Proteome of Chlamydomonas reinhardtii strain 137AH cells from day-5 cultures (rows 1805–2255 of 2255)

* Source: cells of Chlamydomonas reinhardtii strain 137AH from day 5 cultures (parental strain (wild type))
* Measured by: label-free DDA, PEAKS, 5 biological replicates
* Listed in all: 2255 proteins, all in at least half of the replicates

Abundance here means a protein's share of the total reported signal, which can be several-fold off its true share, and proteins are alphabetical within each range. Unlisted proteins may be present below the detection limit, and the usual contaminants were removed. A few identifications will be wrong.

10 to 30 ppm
* ARSA2, ATPase ARSA2
* CCS1, Cytochrome c biogenesis protein CCS1, chloroplastic
* CFAP45, Cilia- and flagella-associated protein 45
* CHLRE_01g002250v5, N-acetyltransferase domain-containing protein
* CHLRE_01g003300v5, Leucine-binding protein domain-containing protein
* CHLRE_01g010450v5, WW domain-containing protein
* CHLRE_01g015750v5, NIPSNAP domain-containing protein
* CHLRE_01g016556v5, Casein kinase II subunit beta
* CHLRE_01g019600v5, Uncharacterized protein
* CHLRE_01g019850v5, AAA+ ATPase domain-containing protein
* CHLRE_01g026900v5, FAD-binding domain-containing protein
* CHLRE_01g028250v5, Serine aminopeptidase S33 domain-containing protein
* CHLRE_01g029650v5, Vacuolar protein sorting-associated protein 35
* CHLRE_01g030250v5, 3'(2'),5'-bisphosphate nucleotidase
* CHLRE_01g031200v5, Signal recognition particle 14 kDa protein
* CHLRE_01g034380v5, RanBP2-type domain-containing protein
* CHLRE_01g041000v5, Nascent polypeptide-associated complex subunit alpha-like UBA domain-containing protein
* CHLRE_01g049600v5, CGL160/ATPI domain-containing protein
* CHLRE_01g049826v5, Pherophorin domain-containing protein
* CHLRE_01g051100v5, SKI-interacting protein SKIP SNW domain-containing protein
* CHLRE_01g054700v5, Uncharacterized protein
* CHLRE_01g054800v5, Paladin
* CHLRE_01g063997v5, LsmAD domain-containing protein
* CHLRE_01g070202v5, Uncharacterized protein
* CHLRE_02g073850v5, Uncharacterized protein
* CHLRE_02g073900v5, Uncharacterized protein
* CHLRE_02g077550v5, Pherophorin domain-containing protein
* CHLRE_02g078550v5, Trichohyalin-plectin-homology domain-containing protein
* CHLRE_02g081600v5, procollagen-proline 4-dioxygenase
* CHLRE_02g087100v5, Uncharacterized protein
* CHLRE_02g087150v5, Uncharacterized protein
* CHLRE_02g087250v5, Uncharacterized protein
* CHLRE_02g091850v5, Enoyl-CoA hydratase
* CHLRE_02g095126v5, 4-alpha-glucanotransferase
* CHLRE_02g095133v5, NAD(P)-binding domain-containing protein
* CHLRE_02g095650v5, FAD-binding domain-containing protein
* CHLRE_02g097250v5, Importin N-terminal domain-containing protein
* CHLRE_02g098150v5, D-ribulose kinase
* CHLRE_02g111000v5, Nucleotide-diphospho-sugar transferase domain-containing protein
* CHLRE_02g116450v5, Ribulose-phosphate 3-epimerase
* CHLRE_02g118700v5, Uncharacterized protein
* CHLRE_02g118750v5, C1q domain-containing protein
* CHLRE_02g119000v5, Uncharacterized protein
* CHLRE_02g141250v5, protein-serine/threonine phosphatase
* CHLRE_02g142650v5, Pherophorin domain-containing protein
* CHLRE_02g143367v5, Uncharacterized protein
* CHLRE_02g144450v5, Uncharacterized protein
* CHLRE_02g145050v5, GHMP kinase N-terminal domain-containing protein
* CHLRE_02g147500v5, Uncharacterized protein
* CHLRE_02g147850v5, Uncharacterized protein
* CHLRE_02g147900v5, Pyruvate kinase
* CHLRE_03g143847v5, Uncharacterized protein
* CHLRE_03g152900v5, Calcineurin-like phosphoesterase domain-containing protein
* CHLRE_03g154950v5, Uncharacterized protein
* CHLRE_03g155300v5, Pherophorin domain-containing protein
* CHLRE_03g164900v5, Protein kinase domain-containing protein
* CHLRE_03g171600v5, Survival protein SurE-like phosphatase/nucleotidase domain-containing protein
* CHLRE_03g171900v5, Flagellar associated protein
* CHLRE_03g172950v5, Uncharacterized protein
* CHLRE_03g173600v5, Ubiquitin-like domain-containing protein
* CHLRE_03g177350v5, Uncharacterized protein
* CHLRE_03g177500v5, HVA22-like protein
* CHLRE_03g179800v5, Uncharacterized protein
* CHLRE_03g182500v5, Signal recognition particle subunit SRP72
* CHLRE_03g183400v5, Uncharacterized protein
* CHLRE_03g189350v5, DUF7148 domain-containing protein
* CHLRE_03g189500v5, Uncharacterized protein
* CHLRE_03g190400v5, Uncharacterized protein
* CHLRE_03g197350v5, Uncharacterized protein
* CHLRE_03g197650v5, Plastid lipid-associated protein/fibrillin conserved domain-containing protein
* CHLRE_03g205750v5, C-CAP/cofactor C-like domain-containing protein
* CHLRE_04g216902v5, Dynein assembly factor with WD repeat domains 1
* CHLRE_04g217800v5, Uncharacterized protein
* CHLRE_04g223800v5, 4a-hydroxytetrahydrobiopterin dehydratase
* CHLRE_04g225400v5, Uncharacterized protein
* CHLRE_04g226050v5, Sulfatase N-terminal domain-containing protein
* CHLRE_05g232200v5, NADH:ubiquinone reductase (non-electrogenic)
* CHLRE_05g234653v5, Fe2OG dioxygenase domain-containing protein
* CHLRE_05g241750v5, Protein-serine/threonine kinase
* CHLRE_05g244950v5, Uncharacterized protein
* CHLRE_06g251000v5, Uncharacterized protein
* CHLRE_06g260950v5, Uncharacterized protein
* CHLRE_06g262050v5, Aldose 1-epimerase
* CHLRE_06g264050v5, Ysc84 actin-binding domain-containing protein
* CHLRE_06g267100v5, Signal recognition particle subunit SRP68
* CHLRE_06g271200v5, Rhodanese domain-containing protein
* CHLRE_06g271700v5, Peptidase M20 dimerisation domain-containing protein
* CHLRE_06g274500v5, RRM domain-containing protein
* CHLRE_06g274650v5, NAD(P)-binding domain-containing protein
* CHLRE_06g274700v5, Ubiquitin thioesterase OTU
* CHLRE_06g276700v5, N-carbamyl-L-amino acid amidohydrolase
* CHLRE_06g278175v5, Uncharacterized protein
* CHLRE_06g279250v5, WIBG Mago-binding domain-containing protein
* CHLRE_06g282150v5, molybdopterin molybdotransferase
* CHLRE_06g283300v5, Uncharacterized protein
* CHLRE_06g286250v5, Mitochondrial carrier protein
* CHLRE_06g288500v5, Nucleotide-diphospho-sugar transferase domain-containing protein
* CHLRE_06g288800v5, Uncharacterized protein
* CHLRE_06g289850v5, 1,4-alpha-glucan branching enzyme
* CHLRE_06g293051v5, Ammonium transporter
* CHLRE_06g296500v5, Uncharacterized protein
* CHLRE_06g302600v5, VHS domain-containing protein
* CHLRE_06g303300v5, Peptidyl-prolyl cis-trans isomerase CYP38-like PsbQ-like domain-containing protein
* CHLRE_06g303700v5, Uncharacterized protein
* CHLRE_06g308900v5, Bacterial surface antigen (D15) domain-containing protein
* CHLRE_07g313122v5, Probable glutamyl endopeptidase, chloroplastic
* CHLRE_07g314100v5, Ribosomal protein L1
* CHLRE_07g318702v5, DDB1- and CUL4-associated factor 13
* CHLRE_07g320150v5, Uncharacterized protein
* CHLRE_07g321800v5, Uncharacterized protein
* CHLRE_07g324600v5, AP complex subunit sigma
* CHLRE_07g330100v5, dolichyl-diphosphooligosaccharide--protein glycotransferase
* CHLRE_07g330300v5, RRM domain-containing protein
* CHLRE_07g331250v5, Spermatogenesis-associated protein 20-like TRX domain-containing protein
* CHLRE_07g332500v5, Glycosyltransferase
* CHLRE_07g334350v5, Aminoglycoside phosphotransferase domain-containing protein
* CHLRE_07g335100v5, Cupin type-2 domain-containing protein
* CHLRE_07g339750v5, Ferrochelatase
* CHLRE_07g344150v5, Queuosine 5'-phosphate N-glycosylase/hydrolase
* CHLRE_08g362650v5, Uncharacterized protein
* CHLRE_08g364100v5, Uncharacterized protein
* CHLRE_08g364450v5, Uncharacterized protein
* CHLRE_08g367350v5, SET domain-containing protein
* CHLRE_08g368700v5, SET domain-containing protein
* CHLRE_08g384750v5, Alpha-amylase
* CHLRE_09g386350v5, Transcription elongation factor
* CHLRE_09g386756v5, Methyltransferase FkbM domain-containing protein
* CHLRE_09g387949v5, Uncharacterized protein
* CHLRE_09g388726v5, Uncharacterized protein
* CHLRE_09g390319v5, SEC7 domain-containing protein
* CHLRE_09g390604v5, Uncharacterized protein
* CHLRE_09g392430v5, Uncharacterized protein
* CHLRE_09g393350v5, Uncharacterized protein
* CHLRE_09g393954v5, Uncharacterized protein
* CHLRE_09g395250v5, Cilia- and flagella-associated protein 36
* CHLRE_09g395436v5, RRM domain-containing protein
* CHLRE_09g399300v5, peptidylprolyl isomerase
* CHLRE_09g400367v5, Uncharacterized protein
* CHLRE_09g401350v5, Plastid lipid-associated protein/fibrillin conserved domain-containing protein
* CHLRE_09g402950v5, Armadillo-like repeats domain-containing protein
* CHLRE_09g405450v5, Uncharacterized protein
* CHLRE_09g407650v5, Uncharacterized protein
* CHLRE_09g408550v5, THIF-type NAD/FAD binding fold domain-containing protein
* CHLRE_09g409850v5, Uncharacterized protein
* CHLRE_09g412150v5, Pentacotripeptide-repeat region of PRORP domain-containing protein
* CHLRE_09g415600v5, CBM20 domain-containing protein
* CHLRE_10g418450v5, Uncharacterized protein
* CHLRE_10g419050v5, Uncharacterized protein
* CHLRE_10g423600v5, Uncharacterized protein
* CHLRE_10g424500v5, Ribokinase
* CHLRE_10g428200v5, Uncharacterized protein
* CHLRE_10g430000v5, Uncharacterized protein
* CHLRE_10g430450v5, ACT domain-containing protein
* CHLRE_10g443550v5, protein-serine/threonine phosphatase
* CHLRE_10g450500v5, CBM20 domain-containing protein
* CHLRE_10g453900v5, peptidylprolyl isomerase
* CHLRE_10g454734v5, Chlorophyll a-b binding protein, chloroplastic
* CHLRE_10g456750v5, GST N-terminal domain-containing protein
* CHLRE_10g461250v5, Vesicle-fusing ATPase
* CHLRE_10g464650v5, Uncharacterized protein
* CHLRE_11g467616v5, Intraflagellar transport protein 56
* CHLRE_11g467640v5, Uncharacterized protein
* CHLRE_11g467688v5, FAD-binding PCMH-type domain-containing protein
* CHLRE_11g467740v5, Methyltransferase domain-containing protein
* CHLRE_11g468350v5, FAD-binding domain-containing protein
* CHLRE_11g468377v5, Uncharacterized protein
* CHLRE_11g475000v5, Intraflagellar transport protein 121
* CHLRE_11g476351v5, Uncharacterized protein
* CHLRE_11g478240v5, COP9 signalosome complex subunit 4
* CHLRE_11g478300v5, S-adenosyl-L-methionine-dependent methyltransferase
* CHLRE_11g482001v5, Uncharacterized protein
* CHLRE_12g483850v5, Uncharacterized protein
* CHLRE_12g485000v5, Uncharacterized protein
* CHLRE_12g487400v5, Defective in cullin neddylation protein
* CHLRE_12g492600v5, FAS1 domain-containing protein
* CHLRE_12g494000v5, MATH domain-containing protein
* CHLRE_12g494550v5, RRM domain-containing protein
* CHLRE_12g495250v5, Uncharacterized protein
* CHLRE_12g495600v5, Uncharacterized protein
* CHLRE_12g496700v5, Uncharacterized protein
* CHLRE_12g499900v5, Vacuolar protein sorting-associated protein 29
* CHLRE_12g501150v5, Flagellar associated protein
* CHLRE_12g503500v5, Golgi apparatus protein 1
* CHLRE_12g507550v5, Uncharacterized protein
* CHLRE_12g508300v5, Uncharacterized protein
* CHLRE_12g514450v5, PSP proline-rich domain-containing protein
* CHLRE_12g515850v5, DNA sliding clamp PCNA
* CHLRE_12g519700v5, EngB-type G domain-containing protein
* CHLRE_12g520650v5, Tubby C-terminal domain-containing protein
* CHLRE_12g521350v5, Uncharacterized protein
* CHLRE_12g522300v5, EF-hand domain-containing protein
* CHLRE_12g525150v5, Uncharacterized protein
* CHLRE_12g525200v5, Nucleolar protein 56
* CHLRE_12g525650v5, cysteine desulfurase
* CHLRE_12g527050v5, CRAL-TRIO domain-containing protein
* CHLRE_12g529600v5, DNA-directed RNA polymerase subunit
* CHLRE_12g533100v5, CHRD domain-containing protein
* CHLRE_12g534350v5, 3-hydroxybutyryl-CoA dehydrogenase
* CHLRE_12g536550v5, Uncharacterized protein
* CHLRE_12g542950v5, Nucleoporin Nup54 alpha-helical domain-containing protein
* CHLRE_12g544000v5, NADP-dependent oxidoreductase domain-containing protein
* CHLRE_12g549700v5, K Homology domain-containing protein
* CHLRE_12g551352v5, Amine oxidase domain-containing protein
* CHLRE_12g552500v5, ZNF380 coiled-coil domain-containing protein
* CHLRE_12g559950v5, 2Fe-2S ferredoxin
* CHLRE_13g563850v5, Mitochondrial ribonuclease P catalytic subunit
* CHLRE_13g564000v5, Phosphoglycerate mutase
* CHLRE_13g564050v5, PsbP C-terminal domain-containing protein
* CHLRE_13g564400v5, Uncharacterized protein
* CHLRE_13g565650v5, Uncharacterized protein
* CHLRE_13g565750v5, Tr-type G domain-containing protein
* CHLRE_13g569200v5, Signal recognition particle 54 kDa protein
* CHLRE_13g571450v5, Cytochrome b5 heme-binding domain-containing protein
* CHLRE_13g571750v5, MIR domain-containing protein
* CHLRE_13g573800v5, Uridine kinase
* CHLRE_13g575750v5, Metallo-beta-lactamase domain-containing protein
* CHLRE_13g578012v5, Methyltransferase small domain-containing protein
* CHLRE_13g579550v5, Uncharacterized protein
* CHLRE_13g579950v5, ER membrane protein complex subunit 2
* CHLRE_13g580500v5, NECAP PHear domain-containing protein
* CHLRE_13g584250v5, Uncharacterized protein
* CHLRE_13g585900v5, Leucine aminopeptidase
* CHLRE_13g586350v5, Photolyase/cryptochrome alpha/beta domain-containing protein
* CHLRE_13g589167v5, Uncharacterized protein
* CHLRE_13g591200v5, Histone H2B
* CHLRE_13g592150v5, DEAD-box ATP-dependent RNA helicase 21
* CHLRE_13g592450v5, Coatomer subunit epsilon
* CHLRE_13g606050v5, Tyrosine--tRNA ligase
* CHLRE_13g607300v5, Mitogen-activated protein kinase
* CHLRE_14g614850v5, Flagellar associated protein
* CHLRE_14g616100v5, FK506-binding protein
* CHLRE_14g620350v5, 3,4-dihydroxy-2-butanone-4-phosphate synthase
* CHLRE_14g625550v5, Flagellar associated protein
* CHLRE_14g626500v5, Uncharacterized protein
* CHLRE_14g629700v5, Malic enzyme
* CHLRE_15g636800v5, Glutathione S-transferase
* CHLRE_15g639050v5, phytol kinase
* CHLRE_16g648900v5, Selenoprotein O
* CHLRE_16g651500v5, Uncharacterized protein
* CHLRE_16g653300v5, BZIP domain-containing protein
* CHLRE_16g653700v5, PH domain-containing protein
* CHLRE_16g661900v5, ATP-dependent RNA helicase
* CHLRE_16g662902v5, Translation initiation factor eIF2B subunit beta
* CHLRE_16g663400v5, Uncharacterized protein
* CHLRE_16g665400v5, Small nuclear ribonucleoprotein Sm D1
* CHLRE_16g665800v5, Starch synthase, chloroplastic/amyloplastic
* CHLRE_16g668150v5, Flagellar associated protein
* CHLRE_16g672050v5, NAD(P)-binding domain-containing protein
* CHLRE_16g673729v5, Uncharacterized protein
* CHLRE_16g674300v5, Uncharacterized protein
* CHLRE_16g674800v5, Plastid lipid-associated protein/fibrillin conserved domain-containing protein
* CHLRE_16g675350v5, tripeptidyl-peptidase II
* CHLRE_16g675958v5, Transmembrane 9 superfamily member
* CHLRE_16g678000v5, Uncharacterized protein
* CHLRE_16g678213v5, Palmitoyl-protein thioesterase 1
* CHLRE_16g680944v5, CP-type G domain-containing protein
* CHLRE_16g681900v5, CpSecY
* CHLRE_16g687518v5, Translation initiation factor eIF2B subunit alpha
* CHLRE_16g687966v5, SAM domain-containing protein
* CHLRE_16g694400v5, Mce/MlaD domain-containing protein
* CHLRE_17g696850v5, HVA22-like protein
* CHLRE_17g699900v5, NADP-dependent oxidoreductase domain-containing protein
* CHLRE_17g708300v5, PCI domain-containing protein
* CHLRE_17g714900v5, Uncharacterized protein
* CHLRE_17g716400v5, ZN622/Rei1/Reh1 zinc finger C2H2-type domain-containing protein
* CHLRE_17g718650v5, Uncharacterized protein
* CHLRE_17g727950v5, 26S proteasome non-ATPase regulatory subunit 1 homolog
* CHLRE_17g729200v5, Calcium uniporter protein C-terminal domain-containing protein
* CHLRE_17g731350v5, Uncharacterized protein
* CHLRE_17g739752v5, AAA+ ATPase domain-containing protein
* CHLRE_17g744897v5, Uncharacterized protein
* CHLRE_17g746047v5, Uncharacterized protein
* CHLRE_19g750247v5, NnrU domain-containing protein
* CHLRE_36g759647v5, Sucrose phosphatase-like domain-containing protein
* Cre02.g082550.t1.2
* Cre02.g092600.t1.2
* Cre02.g110950.t1.1
* Cre05.g240550.t1.2
* Cre05.g245450.t1.2
* Cre09.g394213.t1.1
* Cre09.g396600.t1.1
* Cre10.g446100.t1.2
* Cre17.g707950.t1.2
* DRC8, Dynein regulatory complex protein 8
* FLA10, Kinesin-like protein FLA10
* IFT25, Intraflagellar transport protein 25
* IFT81, Intraflagellar transport protein 81
* LIP1P, Lipoyl synthase, chloroplastic
* Q39579, Dynein 11 kDa light chain, flagellar outer arm

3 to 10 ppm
* CFAP126, Protein Flattop homolog
* CHLRE_01g004400v5, Uncharacterized protein
* CHLRE_01g005950v5, FAD-binding FR-type domain-containing protein
* CHLRE_01g011100v5, Terpene cyclase/mutase family member
* CHLRE_01g016150v5, ADP-ribosylglycohydrolase
* CHLRE_01g025450v5, Dynein regulatory complex protein 9
* CHLRE_01g028200v5, RNA helicase
* CHLRE_01g044650v5, SMP-LTD domain-containing protein
* CHLRE_01g046850v5, E2 ubiquitin-conjugating enzyme
* CHLRE_01g051000v5, Methyltransferase domain-containing protein
* CHLRE_01g051450v5, Histone deacetylase complex subunit SAP30 Sin3 binding domain-containing protein
* CHLRE_01g069472v5, cysteine--tRNA ligase
* CHLRE_02g078100v5, Eukaryotic translation initiation factor 5B
* CHLRE_02g083450v5, FAD-binding domain-containing protein
* CHLRE_02g086887v5, Peptidase S59 domain-containing protein
* CHLRE_02g090600v5, Uncharacterized protein
* CHLRE_02g092451v5, Uncharacterized protein
* CHLRE_02g095127v5, NADP-dependent oxidoreductase domain-containing protein
* CHLRE_02g099300v5, Uncharacterized protein
* CHLRE_02g100050v5, Prolyl 4-hydroxylase alpha subunit domain-containing protein
* CHLRE_02g101000v5, Phosphoribulokinase/uridine kinase domain-containing protein
* CHLRE_02g109050v5, RAP domain-containing protein
* CHLRE_02g109400v5, EIPR1-like beta-propeller domain-containing protein
* CHLRE_02g110250v5, J domain-containing protein
* CHLRE_02g110450v5, Uncharacterized protein
* CHLRE_02g110500v5, K Homology domain-containing protein
* CHLRE_02g113950v5, Uncharacterized protein
* CHLRE_02g117250v5, Glycoside hydrolase family 42 N-terminal domain-containing protein
* CHLRE_02g117500v5, hexokinase
* CHLRE_02g117550v5, Uncharacterized protein
* CHLRE_02g117850v5, ubiquitinyl hydrolase 1
* CHLRE_03g164350v5, palmitoyl-protein hydrolase
* CHLRE_03g169150v5, RRM domain-containing protein
* CHLRE_03g170850v5, Peptidase M11 gametolysin domain-containing protein
* CHLRE_03g176400v5, Protein kinase domain-containing protein
* CHLRE_03g176651v5, MPN domain-containing protein
* CHLRE_03g180300v5, Uncharacterized protein
* CHLRE_03g182600v5, Uncharacterized protein
* CHLRE_03g185300v5, Uncharacterized protein
* CHLRE_03g200050v5, EF-hand domain-containing protein
* CHLRE_03g203681v5, Uncharacterized protein
* CHLRE_04g215600v5, Thiol methyltransferase 2
* CHLRE_04g229000v5, Inositol-pentakisphosphate 2-kinase
* CHLRE_05g236150v5, Uncharacterized protein
* CHLRE_05g241639v5, YchJ-like middle NTF2-like domain-containing protein
* CHLRE_06g260600v5, EF-hand domain-containing protein
* CHLRE_06g272500v5, Uncharacterized protein
* CHLRE_06g275100v5, RRM domain-containing protein
* CHLRE_06g278125v5, Uncharacterized protein
* CHLRE_06g278261v5, Uncharacterized protein
* CHLRE_06g280900v5, Golgi SNAP receptor complex member 1
* CHLRE_06g281800v5, Uncharacterized protein
* CHLRE_06g288350v5, Transcription initiation factor IIF subunit alpha
* CHLRE_06g288850v5, Plastid lipid-associated protein/fibrillin conserved domain-containing protein
* CHLRE_06g304100v5, C-CAP/cofactor C-like domain-containing protein
* CHLRE_06g306400v5, Aminotransferase class I/classII large domain-containing protein
* CHLRE_06g306800v5, non-specific serine/threonine protein kinase
* CHLRE_06g308950v5, Reticulon-like protein
* CHLRE_07g314650v5, Uncharacterized protein
* CHLRE_07g323600v5, DUF3119 family protein
* CHLRE_07g328400v5, RNA binding protein
* CHLRE_07g339350v5, Geranylgeranyl transferase type-2 subunit alpha
* CHLRE_07g346450v5, Ferredoxin
* CHLRE_07g346800v5, FAD-dependent oxidoreductase domain-containing protein 1
* CHLRE_07g353700v5, Uncharacterized protein
* CHLRE_08g358522v5, Peptidase C1A papain C-terminal domain-containing protein
* CHLRE_08g358548v5, Uncharacterized protein
* CHLRE_08g360950v5, Uncharacterized protein
* CHLRE_08g363300v5, Nucleoside phosphorylase domain-containing protein
* CHLRE_08g375200v5, EF-hand domain-containing protein
* CHLRE_08g375500v5, glutamine--fructose-6-phosphate transaminase (isomerizing)
* CHLRE_08g378250v5, protein-histidine N-methyltransferase
* CHLRE_08g379000v5, Uncharacterized protein
* CHLRE_08g380000v5, Sulfatase-modifying factor enzyme-like domain-containing protein
* CHLRE_09g386550v5, Uncharacterized protein
* CHLRE_09g387245v5, dolichyl-diphosphooligosaccharide--protein glycotransferase
* CHLRE_09g389393v5, YchJ-like middle NTF2-like domain-containing protein
* CHLRE_09g389450v5, RING-type E3 ubiquitin transferase
* CHLRE_09g389763v5, Hydroxyproline O-arabinosyltransferase-like domain-containing protein
* CHLRE_09g395650v5, Rieske-like [2Fe-2S] domain-containing protein
* CHLRE_09g397660v5, Apple domain-containing protein
* CHLRE_09g403050v5, Uncharacterized protein
* CHLRE_09g403219v5, DNA-directed RNA polymerases I, II, and III subunit RPABC1
* CHLRE_09g403800v5, Uncharacterized protein
* CHLRE_09g412750v5, non-specific serine/threonine protein kinase
* CHLRE_10g417500v5, peptidylprolyl isomerase
* CHLRE_10g421200v5, Uncharacterized protein
* CHLRE_10g421300v5, Uncharacterized protein
* CHLRE_10g426400v5, Thioredoxin domain-containing protein
* CHLRE_10g427150v5, Pre-mRNA-splicing factor ISY1
* CHLRE_10g432000v5, DNA damage-binding protein 1
* CHLRE_10g436850v5, Uncharacterized protein
* CHLRE_10g437100v5, Protein HGH1 homolog
* CHLRE_10g437450v5, Heterogeneous nuclear ribonucleoprotein Q acidic domain-containing protein
* CHLRE_10g438100v5, Phosphoglycolate phosphatase
* CHLRE_10g438700v5, Small-subunit processome Utp12 domain-containing protein
* CHLRE_10g439350v5, Uncharacterized protein
* CHLRE_10g442400v5, G10 protein
* CHLRE_10g446900v5, Uncharacterized protein
* CHLRE_10g455300v5, Small nuclear ribonucleoprotein Sm D3
* CHLRE_10g455500v5, Uncharacterized protein
* CHLRE_10g461350v5, Uncharacterized protein
* CHLRE_10g466250v5, Small-subunit processome Utp21 domain-containing protein
* CHLRE_11g467556v5, DAAF9 N-terminal domain-containing protein
* CHLRE_11g467682v5, Serine hydrolase domain-containing protein
* CHLRE_11g467769v5, Uncharacterized protein
* CHLRE_11g479850v5, Peptidyl-prolyl cis-trans isomerase
* CHLRE_12g494350v5, Transmembrane 9 superfamily member
* CHLRE_12g498500v5, PDZ domain-containing protein
* CHLRE_12g510950v5, Uncharacterized protein
* CHLRE_12g511400v5, Uncharacterized protein
* CHLRE_12g517400v5, Uncharacterized protein
* CHLRE_12g521300v5, Uncharacterized protein
* CHLRE_12g530850v5, Uncharacterized protein
* CHLRE_12g538700v5, Letm1 RBD domain-containing protein
* CHLRE_12g543100v5, tRNA (adenine(58)-N(1))-methyltransferase non-catalytic subunit TRM6
* CHLRE_12g548000v5, BP28 C-terminal domain-containing protein
* CHLRE_12g560800v5, Peptidase M20 dimerisation domain-containing protein
* CHLRE_13g575800v5, indole-3-glycerol-phosphate synthase
* CHLRE_13g575900v5, SERRATE/Ars2 C-terminal domain-containing protein
* CHLRE_13g577500v5, t-SNARE coiled-coil homology domain-containing protein
* CHLRE_13g584400v5, Cilia- and flagella-associated protein 58 central coiled coil domain-containing protein
* CHLRE_13g590300v5, CYTH domain-containing protein
* CHLRE_13g591951v5, Uncharacterized protein
* CHLRE_13g604600v5, Small acidic protein-like domain-containing protein
* CHLRE_14g612700v5, Dynein regulatory complex subunit 7
* CHLRE_14g615050v5, Ubiquitin-like domain-containing protein
* CHLRE_14g616250v5, Coenzyme Q-binding protein COQ10 START domain-containing protein
* CHLRE_14g618450v5, Peroxin-3
* CHLRE_16g648050v5, Uncharacterized protein
* CHLRE_16g654300v5, Nucleoside diphosphate kinase 6
* CHLRE_16g658526v5, Uncharacterized protein
* CHLRE_16g662200v5, CYTH domain-containing protein
* CHLRE_16g664450v5, ENTH domain-containing protein
* CHLRE_16g666550v5, Uncharacterized protein
* CHLRE_16g670050v5, Oxysterol binding protein
* CHLRE_16g671400v5, Arylsulfatase
* CHLRE_16g677700v5, Nucleoporin NSP1-like C-terminal domain-containing protein
* CHLRE_16g678808v5, Uncharacterized protein
* CHLRE_16g683350v5, HotDog ACOT-type domain-containing protein
* CHLRE_16g687200v5, Uncharacterized protein
* CHLRE_16g688302v5, Uncharacterized protein
* CHLRE_16g690250v5, tRNA pseudouridine(55) synthase
* CHLRE_16g692800v5, NADP-dependent oxidoreductase domain-containing protein
* CHLRE_17g698850v5, Glycosyl hydrolase family 13 catalytic domain-containing protein
* CHLRE_17g705850v5, PUA domain-containing protein
* CHLRE_17g724850v5, Glutamate-rich WD repeat-containing protein 1
* CHLRE_17g726000v5, tRNA nucleotidyltransferase/poly(A) polymerase RNA and SrmB- binding domain-containing protein
* CHLRE_17g729450v5, Chloride channel protein
* CHLRE_17g739550v5, Uncharacterized protein
* CHLRE_17g747297v5, peptidyl-tRNA hydrolase
* CHLRE_50g761447v5, SAM-dependent MTase RsmB/NOP-type domain-containing protein
* Cre01.g042050.t1.2
* Cre06.g251600.t1.2
* Cre06.g257000.t1.2
* Cre06.g270200.t1.1
* Cre09.g394880.t1.1
* Cre12.g561550.t1.2
* Cre14.g617550.t1.2
* DRC4, Dynein regulatory complex subunit 4
* ODA1, Outer dynein arm protein 1
* Q39592, Dynein 16 kDa light chain, flagellar outer arm